**R27-2 protein (Tc00.1047053506303.80) in Trypanosoma cruzi [Q4DN44]**

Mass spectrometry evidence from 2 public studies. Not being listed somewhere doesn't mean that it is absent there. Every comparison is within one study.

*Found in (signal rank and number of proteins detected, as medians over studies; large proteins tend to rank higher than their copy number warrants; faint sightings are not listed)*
  cultured cells — #190 of 1900 (1 study)
  amastigotes — #940 of 4700 (1 study)
  epimastigotes — #2700 of 7500 (1 study)
  trypomastigotes — #1900 of 3400 (1 study)